**Pdcd5, Programmed cell death protein 5, Mus musculus (entries 1 to 198 of 396)**

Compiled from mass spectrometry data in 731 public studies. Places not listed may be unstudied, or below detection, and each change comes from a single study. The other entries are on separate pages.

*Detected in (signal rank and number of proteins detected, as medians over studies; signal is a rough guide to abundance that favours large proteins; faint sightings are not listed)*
  late 1-cell embryo	rank 140 of 5200 (2 studies, 130 to 140)
  late 2-cell embryo	rank 140 of 5200 (2 studies, 130 to 140)
  MII oocytes	rank 160 of 5200 (3 studies, 140 to 350)
  oocytes and preimplantation embryos	rank 170 of 2600 (1 study)
  oocytes	rank 150 of 2000 (8 studies, middle half 120 to 220)
  full-grown oocytes	rank 190 of 3200 (2 studies, 160 to 220)
  mini-oocytes	rank 270 of 6000 (1 study)
  round spermatids	rank 280 of 6100 (2 studies)
  spermatocytes	rank 300 of 7000 (1 study)
  1-cell embryo	rank 190 of 2000 (2 studies, 180 to 200)
  8-cell embryo	rank 190 of 1900 (4 studies, 170 to 260)
  4-cell embryo	rank 210 of 1700 (4 studies, 160 to 220)
  metaphase II oocytes	rank 200 of 1600 (1 study)
  morula	rank 250 of 2400 (4 studies, 190 to 390)
  2-cell embryo	rank 240 of 1800 (2 studies, 180 to 290)
  renal proximal tubule cells	rank 270 of 2000 (1 study)
  Renca cells	rank 220 of 920 (1 study)
  blastocyst	rank 470 of 4200 (5 studies, 420 to 920)
  neuroblastoma tumor	rank 680 of 8200 (2 studies, 420 to 930)
  cultured hippocampal neurons	rank 500 of 4400 (1 study)
  astrocytes	rank 650 of 6800 (2 studies, 500 to 800)
  BMA3.1A7 cells	rank 600 of 5500 (1 study)
  pluripotent stem cells	rank 750 of 7000 (1 study)
  orthotopic ovarian tumor	rank 280 of 930 (1 study)
  Th2 cells	rank 770 of 7200 (2 studies, 160 to 1400)
  activated splenocytes	rank 650 of 5000 (1 study)
  embryo	rank 670 of 5400 (2 studies, 230 to 1100)
  pancreatic cancer organoids	rank 660 of 5100 (1 study)
  fetal liver HSPCs	rank 570 of 3800 (1 study)
  kidney abscess (Mus musculus with Staphylococcus aureus)	rank 430 of 2100 (1 study)
  spermatogonia	rank 720 of 5900 (2 studies, 530 to 910)
  embryonic cerebral cortex	rank 740 of 6200 (2 studies, 640 to 840)
  MC3T3 cells	rank 210 of 480 (1 study)
  cardiac outflow tract	rank 750 of 6200 (1 study)
  activated T cells	rank 460 of 2300 (1 study)
  Hepa 1-6 cells	rank 760 of 6100 (2 studies, 460 to 1100)
  GT1-7 cells	rank 600 of 3700 (1 study)
  thymus	rank 920 of 7800 (3 studies, 800 to 1200)
  peritoneal macrophages	rank 860 of 6800 (1 study)
  Hoxb8-derived macrophages	rank 760 of 5100 (2 studies, 530 to 990)
  mast cells	rank 880 of 6600 (1 study)
  BV-2 cells	rank 840 of 6000 (5 studies, 300 to 1000)
  blood progenitor cells	rank 980 of 8300 (1 study)
  testis	rank 830 of 5500 (8 studies, middle half 560 to 1100)
  abscess interface (Mus musculus with Staphylococcus aureus)	rank 520 of 2200 (1 study)
  lens	rank 630 of 3100 (2 studies, 410 to 840)
  natural killer cells	rank 770 of 4600 (2 studies, 670 to 880)
  small cell lung cancer cells	rank 870 of 5700 (1 study)
  B16-F10 cells	rank 1000 of 7400 (1 study)
  CD8+ T cells	rank 980 of 6500 (14 studies, middle half 640 to 1900)
  head	rank 930 of 5800 (1 study)
  Neuro-2a cells	rank 880 of 5200 (4 studies, 680 to 920)
  muscle	rank 740 of 3500 (2 studies, 590 to 880)
  skeletal muscle	rank 710 of 3300 (15 studies, middle half 640 to 970)
  posterior presomitic mesoderm	rank 1100 of 7400 (1 study)
  pancreatic cancer cells	rank 1100 of 7100 (1 study)
  anterior presomitic mesoderm	rank 1100 of 7500 (1 study)
  C2C12 myoblasts	rank 530 of 1700 (1 study)
  CGR8 cells	rank 1000 of 6000 (1 study)
  spinal cord	rank 740 of 3300 (5 studies, 630 to 1400)
  immortalized bone marrow-derived macrophages	rank 870 of 4400 (5 studies, 660 to 3000)
  rectus femoris muscle	rank 680 of 2700 (1 study)
  neural stem cells	rank 830 of 4000 (3 studies, 700 to 1000)
  hematopoietic stem cells	rank 940 of 5100 (2 studies, 780 to 1100)
  KPK cells	rank 800 of 3700 (1 study)
  muscle satellite cells	rank 690 of 2700 (1 study)
  large intestine	rank 1100 of 7300 (1 study)
  3T3-L1 adipocytes	rank 730 of 3000 (1 study)
  somites	rank 1200 of 7500 (1 study)
  gastruloids	rank 950 of 5000 (1 study)
  skin fibroblasts	rank 990 of 5400 (1 study)
  Pfa1 cells	rank 880 of 4100 (1 study)
  cultured microglia	rank 1200 of 7000 (1 study)
  neural progenitor cells	rank 670 of 2400 (3 studies, 380 to 1000)
  pancreatic islets	rank 1000 of 5700 (6 studies, 780 to 2900)
  kidney medullary cells	rank 920 of 4200 (1 study)
  cochlea	rank 550 of 1500 (1 study)
  intestine	rank 1200 of 7600 (3 studies, 840 to 2200)
  bEnd.3 cells	rank 1000 of 5300 (2 studies, 800 to 1300)
  spleen T cells	rank 830 of 3300 (1 study)
  hepatoma cells	rank 1400 of 8600 (1 study)
  embryonic stem cells	rank 1000 of 5000 (25 studies, middle half 690 to 1400)
  pancreatic beta cells	rank 760 of 2700 (2 studies, 200 to 1300)
  pancreatic epithelial cells	rank 1100 of 5400 (1 study)
  seminal vesicle	rank 350 of 560 (1 study)
  AML12 cells	rank 950 of 4100 (3 studies, 950 to 1200)
  RAW264.7 cells	rank 1100 of 5100 (4 studies, 490 to 1600)
  kidney cortex	rank 640 of 1800 (1 study)
  CD4+ T cells	rank 1200 of 6100 (9 studies, middle half 920 to 1600)
  gonadal adipose tissue	rank 1200 of 6400 (1 study)
  cytotoxic T cells	rank 1200 of 6600 (5 studies, 720 to 1300)
  cortical projection neurons	rank 580 of 1400 (1 study)
  hematopoietic progenitor cells	rank 1200 of 6600 (1 study)
  neocortex	rank 1100 of 5100 (1 study)
  gastrocnemius muscle	rank 900 of 3400 (5 studies, 670 to 1400)
  E0771 cells	rank 1200 of 6000 (1 study)
  subcutaneous white adipose tissue	rank 1200 of 6100 (3 studies, 1100 to 1900)
  sperm	rank 1000 of 4200 (3 studies, 930 to 1600)
  cortical neurons	rank 1100 of 5200 (8 studies, middle half 590 to 1700)
  microglia	rank 1200 of 6100 (8 studies, middle half 1000 to 1500)
  Ba/F3 cells	rank 1100 of 4900 (3 studies, 1100 to 1300)
  soleus muscle	rank 1000 of 4200 (7 studies, 280 to 1700)
  Hoxb8 progenitor cells	rank 1100 of 4800 (1 study)
  muscle-tendon junction	rank 930 of 3400 (1 study)
  lung fibroblasts	rank 1300 of 7100 (1 study)
  embryonic fibroblasts	rank 1200 of 5300 (24 studies, middle half 830 to 1800)
  tail tendon	rank 780 of 2300 (1 study)
  left ventricle	rank 1100 of 4800 (5 studies, 740 to 1500)
  activated B cells	rank 1400 of 7800 (2 studies, 1300 to 1600)
  calvarial osteoblasts	rank 1100 of 4800 (1 study)
  Pfa1 embryonic fibroblasts	rank 710 of 1900 (1 study)
  spinal cord neural stem cells	rank 1200 of 5400 (1 study)
  lung adenocarcinoma cells	rank 1200 of 5500 (1 study)
  cortex	rank 950 of 3400 (4 studies, 920 to 1300)
  LM3 cells	rank 1300 of 5800 (1 study)
  MPC3 cells	rank 830 of 2500 (1 study)
  pre-B cells	rank 920 of 3000 (2 studies, 770 to 1100)
  TtT/GF cells	rank 740 of 2000 (1 study)
  frontal cortex	rank 1100 of 4200 (3 studies, 470 to 1100)
  colonic mucus	rank 660 of 1500 (1 study)
  granulosa cells	rank 960 of 3200 (1 study)
  quadriceps muscle	rank 950 of 3100 (3 studies, 540 to 980)
  cortical cultures	rank 880 of 2700 (2 studies, 220 to 1600)
  NCU10K cells	rank 1000 of 3600 (1 study)
  mammary tumor cells	rank 900 of 2800 (2 studies, 670 to 1100)
  hypothalamus	rank 1100 of 3900 (9 studies, middle half 840 to 1300)
  Paneth cells	rank 1200 of 4600 (1 study)
  iKras PDAC cells	rank 1200 of 5100 (1 study)
  ventral tegmental area	rank 1000 of 3200 (1 study)
  olfactory bulb	rank 1100 of 3600 (3 studies, 1000 to 1200)
  Paneth cells (Mus musculus with Salmonella enterica)	rank 1200 of 4600 (1 study)
  heart	rank 1100 of 3700 (31 studies, middle half 860 to 1400)
  primary myoblasts	rank 1300 of 5000 (2 studies, 590 to 1900)
  mIMCD-3 cells	rank 1300 of 5100 (2 studies, 1200 to 1400)
  jejunum	rank 1500 of 6700 (2 studies, 1300 to 1600)
  bone marrow pro/pre-B cells	rank 1200 of 4200 (1 study)
  sciatic nerve	rank 1400 of 6400 (5 studies, 780 to 1500)
  striatum	rank 1300 of 4900 (10 studies, middle half 1000 to 1900)
  spleen	rank 1400 of 6300 (12 studies, middle half 1300 to 1800)
  heart left ventricle	rank 980 of 2900 (3 studies, 710 to 1100)
  dorsal root ganglion	rank 1600 of 7900 (3 studies, 1200 to 2200)
  preosteoclasts	rank 1400 of 5600 (1 study)
  right ventricle	rank 1300 of 4800 (4 studies, 1000 to 1500)
  splenic red pulp macrophages	rank 1500 of 6400 (1 study)
  preMegE bone marrow progenitors	rank 1200 of 4200 (1 study)
  femur	rank 1500 of 6200 (1 study)
  Th17 cells	rank 1300 of 4600 (2 studies, 980 to 1600)
  MutuDC cells	rank 1500 of 6400 (1 study)
  lens fiber cells	rank 900 of 2300 (1 study)
  C2C12 myotubes	rank 1100 of 3700 (4 studies, 650 to 2400)
  cardiomyocytes	rank 1100 of 3400 (4 studies, 140 to 3800)
  LSK hematopoietic stem and progenitor cells	rank 740 of 1500 (1 study)
  bone marrow neutrophils	rank 1200 of 3700 (2 studies, 1100 to 1200)
  primary hepatocytes	rank 1300 of 4900 (2 studies, 620 to 2000)
  stomach	rank 1700 of 7700 (3 studies, 1300 to 1800)
  ovary	rank 1600 of 6900 (2 studies, 1300 to 1900)
  cerebral cortex	rank 1500 of 5600 (12 studies, middle half 1300 to 1600)
  diaphragm	rank 1500 of 6100 (1 study)
  T cells	rank 1400 of 5100 (4 studies, 610 to 2500)
  macrophages	rank 1400 of 5500 (2 studies, 690 to 2200)
  B cells	rank 1500 of 6000 (3 studies, 1400 to 2400)
  epididymal white adipose tissue	rank 1400 of 4800 (5 studies, 960 to 2100)
  MIN6 cells	rank 1500 of 5600 (2 studies, 1300 to 1600)
  podocytes	rank 1700 of 7400 (1 study)
  preCFU-E bone marrow progenitors	rank 1300 of 4400 (1 study)
  nucleus accumbens	rank 850 of 1900 (3 studies, 770 to 960)
  brain	rank 1500 of 5300 (38 studies, middle half 1100 to 1800)
  forebrain	rank 1400 of 4700 (2 studies, 900 to 1800)
  sublingual gland	rank 1200 of 3900 (1 study)
  dentate gyrus	rank 1200 of 3800 (2 studies, 740 to 1700)
  blood basophils	rank 1200 of 3700 (1 study)
  extensor digitorum longus muscle	rank 1200 of 3400 (2 studies, 950 to 1400)
  gonadal white adipocytes	rank 1800 of 7600 (1 study)
  spinal cord stem cell cultures	rank 1400 of 4900 (1 study)
  osteoclasts	rank 1200 of 3400 (1 study)
  cerebellum	rank 1200 of 3600 (11 studies, middle half 1200 to 1500)
  intestinal organoids	rank 1500 of 5300 (2 studies, 1100 to 1900)
  hippocampus	rank 1400 of 4300 (40 studies, middle half 1000 to 1600)
  bone marrow monocytes	rank 1300 of 4100 (1 study)
  dorsal root ganglion macrophages	rank 900 of 1900 (1 study)
  cortico-hippocampal neurons	rank 1300 of 3800 (1 study)
  retina	rank 1400 of 4400 (11 studies, middle half 1000 to 1400)
  pancreas	rank 1800 of 7400 (2 studies, 1400 to 2300)
  RIL-175 cells	rank 920 of 1900 (1 study)
  CT26 cells	rank 1000 of 2100 (1 study)
  naive CD4+ T cells	rank 1200 of 3100 (1 study)
  lung	rank 1600 of 5700 (18 studies, middle half 1300 to 2200)
  Hoxb8-FL cells	rank 1100 of 2600 (1 study)
  hippocampal CA pyramidal cell layer	rank 1400 of 3800 (1 study)
  peripheral nerve	rank 1200 of 2900 (1 study)
  paw skin	rank 1900 of 6900 (2 studies, 1800 to 1900)
  Y1 cells	rank 1300 of 3400 (1 study)
  lung neutrophils	rank 1400 of 3800 (1 study)
  blood plasma	rank 1100 of 2400 (1 study)
  marginal zone B cells	rank 1600 of 4900 (1 study)
  splenic marginal zone B cells	rank 1600 of 4900 (1 study)
  NIH-3T3 cells	rank 1500 of 4600 (8 studies, middle half 810 to 1600)
  fibroblasts	rank 1800 of 6400 (2 studies, 1200 to 2500)